**Pnlip (Pancreatic triacylglycerol lipase), Rattus norvegicus**

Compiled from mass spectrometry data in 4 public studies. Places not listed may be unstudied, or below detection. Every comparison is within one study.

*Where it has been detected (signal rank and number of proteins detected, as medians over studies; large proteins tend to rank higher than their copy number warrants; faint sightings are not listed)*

- intestinal fluid — #99 of 480 (1 study)
- cerebrospinal fluid — #140 of 990 (1 study)
- spleen — #900 of 2600 (1 study)
- oligodendrocyte precursor cells — #2200 of 3400 (1 study)